## Chemotaxis protein MotA (motA), Pseudomonas aeruginosa [Q9HUL1]

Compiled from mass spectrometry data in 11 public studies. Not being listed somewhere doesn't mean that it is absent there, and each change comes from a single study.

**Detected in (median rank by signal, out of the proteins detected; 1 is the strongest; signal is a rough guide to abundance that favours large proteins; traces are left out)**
  pellicle biofilm [no. 750 of 1800 (1 study)]
  cultured cells (Pseudomonas aeruginosa with Pseudomonas phage WCHPA-P1) [no. 1200 of 3400 (1 study)]
  cultured cells [no. 1500 of 3500 (8 studies, middle half 1300 to 1700)]
  cultured cells (Pseudomonas aeruginosa with Pseudomonas phage phiKZ) [no. 1600 of 3000 (2 studies, 1500 to 1700)]
  intracellular in epithelial cells (Pseudomonas aeruginosa with Homo sapiens) [no. 2300 of 4200 (1 study)]

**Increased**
  carbenicillin (4 h) vs untreated 4 h control — Pseudomonas aeruginosa clinical isolate LESB58 grown in cation-adjusted Mueller-Hinton broth — 1.7x (n=4)

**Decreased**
  nutrient-replete growth vs 48 h nitrogen starvation — Pseudomonas aeruginosa UCBPP-PA14 cells in MOPS minimal medium — 2.3x (n=4)
  10 µM D3 vs DMSO — Pseudomonas aeruginosa PAO1 cells — 2x (n=4)